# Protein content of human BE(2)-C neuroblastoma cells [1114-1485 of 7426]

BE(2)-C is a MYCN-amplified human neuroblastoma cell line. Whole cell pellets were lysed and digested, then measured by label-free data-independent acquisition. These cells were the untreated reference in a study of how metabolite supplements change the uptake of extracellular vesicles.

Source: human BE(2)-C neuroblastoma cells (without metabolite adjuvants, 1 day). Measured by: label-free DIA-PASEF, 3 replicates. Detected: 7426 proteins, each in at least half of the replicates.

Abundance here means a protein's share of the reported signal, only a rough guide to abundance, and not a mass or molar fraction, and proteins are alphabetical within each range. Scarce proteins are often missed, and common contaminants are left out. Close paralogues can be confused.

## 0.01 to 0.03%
* AASDHPPT L-aminoadipate-semialdehyde dehydrogenase-phosphopantetheinyl transferase
* ABCB7 Iron-sulfur clusters transporter ABCB7, mitochondrial
* ABHD10 Palmitoyl-protein thioesterase ABHD10, mitochondrial
* ACAD9 Complex I assembly factor ACAD9, mitochondrial
* ACAT2 Acetyl-CoA acetyltransferase, cytosolic
* ACOT13 Acyl-coenzyme A thioesterase 13
* ACSL3 Fatty acid CoA ligase Acsl3
* ACSL4 Long-chain-fatty-acid--CoA ligase 4
* ACTL6A Actin-like protein 6A
* ACTR1A Alpha-centractin
* ADNP Activity-dependent neuroprotector homeobox protein
* ADSL Adenylosuccinate lyase
* AHNAK Neuroblast differentiation-associated protein AHNAK
* AK3 GTP:AMP phosphotransferase AK3, mitochondrial
* ALDH9A1 4-trimethylaminobutyraldehyde dehydrogenase
* ALDOC Fructose-bisphosphate aldolase C
* AMPD2 AMP deaminase 2
* ANXA7 Annexin A7
* AP1M1 AP-1 complex subunit mu-1
* AP2M1 AP-2 complex subunit mu
* API5 Apoptosis inhibitor 5
* APOO MICOS complex subunit MIC26
* ARCN1 Coatomer subunit delta
* ARF4 ADP-ribosylation factor 4
* ARL1 ADP-ribosylation factor-like protein 1
* ARL3 ADP-ribosylation factor-like protein 3
* ARL6IP1 ADP-ribosylation factor-like protein 6-interacting protein 1
* ARL8A ADP-ribosylation factor-like protein 8A
* ARL8B ADP-ribosylation factor-like protein 8B
* ARPC1A Actin-related protein 2/3 complex subunit 1A
* ARPC5 Actin-related protein 2/3 complex subunit 5
* ARPP19 cAMP-regulated phosphoprotein 19
* ARVCF Splicing regulator ARVCF
* ASAH1 Acid ceramidase
* ATP5F1E ATP synthase F(1) complex subunit epsilon, mitochondrial
* ATP6V0D1 V-type proton ATPase subunit d 1
* ATP6V1H V-type proton ATPase subunit H
* BCHE Cholinesterase
* BCKDHA 2-oxoisovalerate dehydrogenase subunit alpha, mitochondrial
* BCS1L Mitochondrial chaperone BCS1
* BID BH3-interacting domain death agonist
* CAMK4 Calcium/calmodulin-dependent protein kinase type IV
* CAPRIN1 Caprin-1
* CBX1 Chromobox protein homolog 1
* CBX5 Chromobox protein homolog 5
* CCDC47 PAT complex subunit CCDC47
* CD276 CD276 antigen
* CD9 CD9 antigen
* CDC5L Cell division cycle 5-like protein
* CEBPZ CCAAT/enhancer-binding protein zeta
* CELF1 CUGBP Elav-like family member 1
* CENPV Centromere protein V
* CHD3 Chromodomain-helicase-DNA-binding protein 3
* CHGB Secretogranin-1
* CIAPIN1 Anamorsin
* CKAP4 Cytoskeleton-associated protein 4
* CLIC4 Chloride intracellular channel protein 4
* CLNS1A Methylosome subunit pICln
* CLTA Clathrin light chain A
* COPB1 Coatomer subunit beta
* COPG1 Coatomer subunit gamma-1
* COPS2 COP9 signalosome complex subunit 2
* COPS3 COP9 signalosome complex subunit 3
* CORO1B Coronin-1B
* CPLX2 Complexin-2
* CSNK2A1 Casein kinase II subunit alpha
* CTBP2 C-terminal-binding protein 2
* CTNNA1 Catenin alpha-1
* CTNND1 Catenin delta-1
* CTPS1 CTP synthase 1
* CYP51A1 Lanosterol 14-alpha demethylase
* DCTPP1 dCTP pyrophosphatase 1
* DDX10 Probable ATP-dependent RNA helicase DDX10
* DDX19A ATP-dependent RNA helicase DDX19A
* DDX19B ATP-dependent RNA helicase DDX19B
* DDX27 Probable ATP-dependent RNA helicase DDX27
* DDX46 Probable ATP-dependent RNA helicase DDX46
* DDX47 Probable ATP-dependent RNA helicase DDX47
* DENR Density-regulated protein
* DERL1 Derlin-1
* DHCR7 7-dehydrocholesterol reductase
* DHRS7 Dehydrogenase/reductase SDR family member 7
* DIAPH1 Protein diaphanous homolog 1
* DNAJB11 DnaJ homolog subfamily B member 11
* DNMT1 DNA (cytosine-5)-methyltransferase 1
* DNPH1 5-hydroxymethyl-dUMP N-hydrolase
* DPM1 Dolichol-phosphate mannosyltransferase subunit 1
* DPP7 Dipeptidyl peptidase 2
* EGFR Epidermal growth factor receptor
* EIF2A Eukaryotic translation initiation factor 2A
* EIF3J Eukaryotic translation initiation factor 3 subunit J
* EIF3K Eukaryotic translation initiation factor 3 subunit K
* EIF3M Eukaryotic translation initiation factor 3 subunit M
* EIF4G2 Eukaryotic translation initiation factor 4 gamma 2
* EIF5 Eukaryotic translation initiation factor 5
* ENOPH1 Enolase-phosphatase E1
* ESYT1 Extended synaptotagmin-1
* EXOSC6 Exosome complex component MTR3
* FABP6 Gastrotropin
* FAF2 FAS-associated factor 2
* FAHD1 Oxaloacetate tautomerase FAHD1, mitochondrial
* FEN1 Flap endonuclease 1
* FGFR2 Fibroblast growth factor receptor 2
* FIS1 Mitochondrial fission 1 protein
* FKBP1A Peptidyl-prolyl cis-trans isomerase FKBP1A
* FTSJ3 pre-rRNA 2'-O-ribose RNA methyltransferase FTSJ3
* GAA Lysosomal alpha-glucosidase
* GADD45GIP1 Large ribosomal subunit protein mL64
* GALNT2 Polypeptide N-acetylgalactosaminyltransferase 2
* GATD3B Putative glutamine amidotransferase-like class 1 domain-containing protein 3B, mitochondrial
* GCDH Glutaryl-CoA dehydrogenase, mitochondrial
* GDAP1L1 Ganglioside-induced differentiation-associated protein 1-like 1
* GGCT Gamma-glutamylcyclotransferase
* GGH Gamma-glutamyl hydrolase
* GLG1 Golgi apparatus protein 1
* GNS N-acetylglucosamine-6-sulfatase
* GSPT2 Eukaryotic peptide chain release factor GTP-binding subunit ERF3B
* GTF2F2 General transcription factor IIF subunit 2
* GTF3C1 General transcription factor 3C polypeptide 1
* HAGH Hydroxyacylglutathione hydrolase, mitochondrial
* HARS2 Histidine--tRNA ligase, mitochondrial
* HCCS Holocytochrome c-type synthase
* HCFC1 Host cell factor 1
* HDAC1 Histone deacetylase 1
* HDLBP Vigilin
* HEATR1 HEAT repeat-containing protein 1
* HMGA1 High mobility group protein HMG-I/HMG-Y
* HMGB3 High mobility group protein B3
* HMGN1 Non-histone chromosomal protein HMG-14
* HNRNPLL Heterogeneous nuclear ribonucleoprotein L-like
* HPCA Neuron-specific calcium-binding protein hippocalcin
* HPRT1 Hypoxanthine-guanine phosphoribosyltransferase
* HSP90AB2P Putative heat shock protein HSP 90-beta 2
* HSPBP1 Hsp70-binding protein 1
* HTATSF1 17S U2 SnRNP complex component HTATSF1
* IDH3B Isocitrate dehydrogenase [NAD] subunit beta, mitochondrial
* IDH3G Isocitrate dehydrogenase [NAD] subunit gamma, mitochondrial
* IK Protein Red
* IMPA1 Inositol monophosphatase 1
* ISOC2 Isochorismatase domain-containing protein 2
* JAM3 Junctional adhesion molecule C
* JPT2 Jupiter microtubule associated homolog 2
* KHDRBS3 KH domain-containing, RNA-binding, signal transduction-associated protein 3
* KLC1 Kinesin light chain 1
* KTN1 Kinectin
* LAMTOR1 Ragulator complex protein LAMTOR1
* LCLAT1 Lysocardiolipin acyltransferase 1
* LDAH Lipid droplet-associated hydrolase
* LLPH Protein LLP homolog
* LMAN1 Protein ERGIC-53
* LPCAT2 Lysophosphatidylcholine acyltransferase 2
* LSM2 U6 snRNA-associated Sm-like protein LSm2
* LSM4 U6 snRNA-associated Sm-like protein LSm4
* LSM7 U6 snRNA-associated Sm-like protein LSm7
* LSM8 U6 snRNA-associated Sm-like protein LSm8
* LYZ Lysozyme C
* MACROD1 ADP-ribose glycohydrolase MACROD1
* MAK16 Protein MAK16 homolog
* MAN1A1 Mannosyl-oligosaccharide 1,2-alpha-mannosidase IA
* MAP4 Microtubule-associated protein 4
* MCM3 DNA replication licensing factor MCM3
* MCM4 DNA replication licensing factor MCM4
* MCM6 DNA replication licensing factor MCM6
* ME2 NAD-dependent malic enzyme, mitochondrial
* MOGS Mannosyl-oligosaccharide glucosidase
* MPST 3-mercaptopyruvate sulfurtransferase
* MRPL10 Large ribosomal subunit protein uL10m
* MRPL13 Large ribosomal subunit protein uL13m
* MRPL21 Large ribosomal subunit protein bL21m
* MRPL23 Large ribosomal subunit protein uL23m
* MRPL27 Large ribosomal subunit protein bL27m
* MRPL4 Large ribosomal subunit protein uL4m
* MRPL40 Large ribosomal subunit protein mL40
* MRPL43 Large ribosomal subunit protein mL43
* MRPL44 Large ribosomal subunit protein mL44
* MRPL45 Large ribosomal subunit protein mL45
* MRPL46 Large ribosomal subunit protein mL46
* MRPL47 Large ribosomal subunit protein uL29m
* MRPL48 Large ribosomal subunit protein mL48
* MRPL53 Large ribosomal subunit protein mL53
* MRPS10 Small ribosomal subunit protein uS10m
* MRPS16 Small ribosomal subunit protein bS16m
* MRPS18A Large ribosomal subunit protein mL66
* MRPS2 Small ribosomal subunit protein uS2m
* MRPS22 Small ribosomal subunit protein mS22
* MRPS25 Small ribosomal subunit protein mS25
* MRPS31 Small ribosomal subunit protein mS31
* MRPS7 Small ribosomal subunit protein uS7m
* MTA2 Metastasis-associated protein MTA2
* MTAP S-methyl-5'-thioadenosine phosphorylase
* MTX2 Metaxin-2
* MYADM Myeloid-associated differentiation marker
* MYO1A Unconventional myosin-Ia
* NAA15 N-alpha-acetyltransferase 15, NatA auxiliary subunit
* NAA50 N-alpha-acetyltransferase 50
* NAT10 RNA cytidine acetyltransferase
* NCSTN Nicastrin
* NDUFA11 NADH dehydrogenase [ubiquinone] 1 alpha subcomplex subunit 11
* NDUFA2 NADH dehydrogenase [ubiquinone] 1 alpha subcomplex subunit 2
* NDUFA7 NADH dehydrogenase [ubiquinone] 1 alpha subcomplex subunit 7
* NDUFAF4 NADH dehydrogenase [ubiquinone] 1 alpha subcomplex assembly factor 4
* NDUFB3 NADH dehydrogenase [ubiquinone] 1 beta subcomplex subunit 3
* NDUFB5 NADH dehydrogenase [ubiquinone] 1 beta subcomplex subunit 5, mitochondrial
* NDUFS5 NADH dehydrogenase [ubiquinone] iron-sulfur protein 5
* NFIA Nuclear factor 1 A-type
* NIFK MKI67 FHA domain-interacting nucleolar phosphoprotein
* NLN Neurolysin, mitochondrial
* NME3 Nucleoside diphosphate kinase 3
* NMT1 Glycylpeptide N-tetradecanoyltransferase 1
* NOL11 Nucleolar protein 11
* NOMO1 BOS complex subunit NOMO1
* NOMO2 BOS complex subunit NOMO2
* NOP10 H/ACA ribonucleoprotein complex subunit 3
* NOP16 Nucleolar protein 16
* NPEPPS Puromycin-sensitive aminopeptidase
* NPM3 Nucleoplasmin-3
* NRCAM Neuronal cell adhesion molecule
* NUDCD1 NudC domain-containing protein 1
* NUP205 Nuclear pore complex protein Nup205
* NUP98 Nuclear pore complex protein Nup98-Nup96
* NUTF2 Nuclear transport factor 2
* OCIAD2 OCIA domain-containing protein 2
* OLA1 Obg-like ATPase 1
* OPA1 Dynamin-like GTPase OPA1, mitochondrial
* OTUB1 Ubiquitin thioesterase OTUB1
* OXA1L Mitochondrial inner membrane protein OXA1L
* PAK1IP1 p21-activated protein kinase-interacting protein 1
* PAK2 Serine/threonine-protein kinase PAK 2
* PAM16 Mitochondrial import inner membrane translocase subunit TIM16
* PC Pyruvate carboxylase, mitochondrial
* PCNP PEST proteolytic signal-containing nuclear protein
* PDCD6 Programmed cell death protein 6
* PELP1 Proline-, glutamic acid- and leucine-rich protein 1
* PEPD Xaa-Pro dipeptidase
* PFAS Phosphoribosylformylglycinamidine synthase
* PGAM2 Phosphoglycerate mutase 2
* PHF5A PHD finger-like domain-containing protein 5A
* PHF6 PHD finger protein 6
* PHOX2B Paired mesoderm homeobox protein 2B
* PHYHIP Phytanoyl-CoA hydroxylase-interacting protein
* PLS3 Plastin-3
* PNPT1 Polyribonucleotide nucleotidyltransferase 1, mitochondrial
* POLR2E DNA-directed RNA polymerases I, II, and III subunit RPABC1
* POP1 Ribonucleases P/MRP protein subunit POP1
* PPAT Amidophosphoribosyltransferase
* PPP2R2A Serine/threonine-protein phosphatase 2A 55 kDa regulatory subunit B alpha isoform
* PRCP Lysosomal Pro-X carboxypeptidase
* PREB Guanine nucleotide-exchange factor SEC12
* PRKACA cAMP-dependent protein kinase catalytic subunit alpha
* PRPF3 U4/U6 small nuclear ribonucleoprotein Prp3
* PRPF31 U4/U6 small nuclear ribonucleoprotein Prp31
* PRPF6 Pre-mRNA-processing factor 6
* PRPS1 Ribose-phosphate pyrophosphokinase 1
* PSAP Prosaposin
* PSMB3 Proteasome subunit beta type-3
* PSMC4 26S proteasome regulatory subunit 6B
* PSMC6 26S proteasome regulatory subunit 10B
* PSMD13 26S proteasome non-ATPase regulatory subunit 13
* PSMD14 26S proteasome non-ATPase regulatory subunit 14
* PSMD4 26S proteasome non-ATPase regulatory subunit 4
* PSME2 Proteasome activator complex subunit 2
* PSPH Phosphoserine phosphatase
* PTCD3 Small ribosomal subunit protein mS39
* PUM1 Pumilio homolog 1
* PUM3 Pumilio homolog 3
* PUS1 Pseudouridylate synthase 1 homolog
* PYCR2 Pyrroline-5-carboxylate reductase 2
* PYGB Glycogen phosphorylase, brain form
* PYGL Glycogen phosphorylase, liver form
* QARS1 Glutamine--tRNA ligase
* RAB10 Ras-related protein Rab-10
* RAB21 Ras-related protein Rab-21
* RAB39A Ras-related protein Rab-39A
* RABL6 Rab-like protein 6
* RBFOX2 RNA binding protein fox-1 homolog 2
* RBM4B RNA-binding protein 4B
* RCN2 Reticulocalbin-2
* REEP5 Receptor expression-enhancing protein 5
* REXO2 Oligoribonuclease, mitochondrial
* RHEB GTP-binding protein Rheb
* RNH1 Ribonuclease inhibitor
* RNPEP Aminopeptidase B
* RO60 RNA-binding protein RO60
* RPL36A Large ribosomal subunit protein eL42
* RPS15 Small ribosomal subunit protein uS19
* RRM1 Ribonucleoside-diphosphate reductase large subunit
* RRM2 Ribonucleoside-diphosphate reductase subunit M2
* RRP12 RRP12-like protein
* RRP15 RRP15-like protein
* RRP9 U3 small nucleolar RNA-interacting protein 2
* SACM1L Phosphatidylinositol-3-phosphatase SAC1
* SAFB2 Scaffold attachment factor B2
* SART3 Spliceosome associated factor 3, U4/U6 recycling protein
* SBDS Ribosome maturation protein SBDS
* SCAMP1 Secretory carrier-associated membrane protein 1
* SCARB1 Scavenger receptor class B member 1
* SCG2 Secretogranin-2
* SDF2L1 Stromal cell-derived factor 2-like protein 1
* SEC23A Protein transport protein Sec23A
* SEC31A Protein transport protein Sec31A
* SEC62 Translocation protein SEC62
* SERPINB6 Serpin B6
* SF3B6 Splicing factor 3B subunit 6
* SGPL1 Sphingosine-1-phosphate lyase 1
* SHMT1 Serine hydroxymethyltransferase, cytosolic
* SLC25A1 Tricarboxylate transport protein, mitochondrial
* SLC25A22 Mitochondrial glutamate carrier 1
* SMARCC1 SWI/SNF complex subunit SMARCC1
* SMARCC2 SWI/SNF complex subunit SMARCC2
* SMC3 Structural maintenance of chromosomes protein 3
* SNW1 SNW domain-containing protein 1
* SRI Sorcin
* SRP54 Signal recognition particle subunit SRP54
* SRPRA Signal recognition particle receptor subunit alpha
* SRRT Serrate RNA effector molecule homolog
* SRSF10 Serine/arginine-rich splicing factor 10
* SRSF5 Serine/arginine-rich splicing factor 5
* STON2 Stonin-2
* STXBP1 Syntaxin-binding protein 1
* SYT1 Synaptotagmin-1
* TCEA1 Transcription elongation factor A protein 1
* TCERG1 Transcription elongation regulator 1
* TFG Protein TFG
* THRAP3 Thyroid hormone receptor-associated protein 3
* TIMM13 Mitochondrial import inner membrane translocase subunit Tim13
* TM9SF2 Transmembrane 9 superfamily member 2
* TMCO1 Calcium load-activated calcium channel
* TMEM126A Transmembrane protein 126A
* TMEM43 Transmembrane protein 43
* TMX4 Thioredoxin-related transmembrane protein 4
* TNIK TRAF2 and NCK-interacting protein kinase
* TNPO1 Transportin-1
* TOMM34 Mitochondrial import receptor subunit TOM34
* TOR1AIP1 Torsin-1A-interacting protein 1
* TPD52 Tumor protein D52
* TPM1 Tropomyosin alpha-1 chain
* TPP2 Tripeptidyl-peptidase 2
* TPR Nucleoprotein TPR
* TTF2 Transcription termination factor 2
* TXNDC12 Thioredoxin domain-containing protein 12
* TXNDC17 Thioredoxin domain-containing protein 17
* TXNL1 Thioredoxin-like protein 1
* TXNRD1 Thioredoxin reductase 1, cytoplasmic
* TXNRD2 Thioredoxin reductase 2, mitochondrial
* UAP1L1 UDP-N-acetylhexosamine pyrophosphorylase-like protein 1
* UBAP2L Ubiquitin-associated protein 2-like
* UBE2K Ubiquitin-conjugating enzyme E2 K
* UBTF Nucleolar transcription factor 1
* UFD1 Ubiquitin recognition factor in ER-associated degradation protein 1
* UFM1 Ubiquitin-fold modifier 1
* UGGT1 UDP-glucose:glycoprotein glucosyltransferase 1
* UHRF1 E3 ubiquitin-protein ligase UHRF1
* UPF1 Regulator of nonsense transcripts 1
* UQCRFS1 Cytochrome b-c1 complex subunit Rieske, mitochondrial
* UQCRQ Cytochrome b-c1 complex subunit 8
* USP10 Ubiquitin carboxyl-terminal hydrolase 10
* USP14 Ubiquitin carboxyl-terminal hydrolase 14
* USP7 Ubiquitin carboxyl-terminal hydrolase 7
* UTP18 U3 small nucleolar RNA-associated protein 18 homolog
* VBP1 Prefoldin subunit 3
* VEZF1 Vascular endothelial zinc finger 1
* VPS25 Vacuolar protein-sorting-associated protein 25
* VPS26A Vacuolar protein sorting-associated protein 26A
* VPS4A Vacuolar protein sorting-associated protein 4A
* WBP11 WW domain-binding protein 11
* WDR18 WD repeat-containing protein 18
* WDR36 WD repeat-containing protein 36
* WDR75 WD repeat-containing protein 75
* WDR82 WD repeat-containing protein 82
* YARS2 Tyrosine--tRNA ligase, mitochondrial
* YME1L1 ATP-dependent zinc metalloprotease YME1L1
* ZNF326 DBIRD complex subunit ZNF326